## Escherichia coli ycfJ Uncharacterized protein YcfJ [P0AB35]

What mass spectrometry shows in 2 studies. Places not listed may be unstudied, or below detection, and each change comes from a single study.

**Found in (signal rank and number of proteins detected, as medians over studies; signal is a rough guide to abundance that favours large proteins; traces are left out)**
• biofilm | #1500 of 2400 (1 study)

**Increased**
• TMN vs water control [biofilms of Escherichia coli strain Ec223]: 6.7× (n=4)
• TMN vs water control [biofilms of Escherichia coli variant TMN_1 derived from strain Ec223]: 3.2× (n=4)
• TMN vs water control [biofilms of Escherichia coli strain Ec775]: 5.2× (n=4)
• TMN vs water control [biofilms of Escherichia coli variant TMN_5 derived from strain Ec775]: 4.9× (n=4)
• TMN vs water control [biofilms of Escherichia coli variant TMN_2 derived from strain Ec723]: 6.6× (n=4)
• tsp deletion vs wild type [Escherichia coli K-12 MG1655 cells in late stationary phase LB culture]: 6.4× (n=3)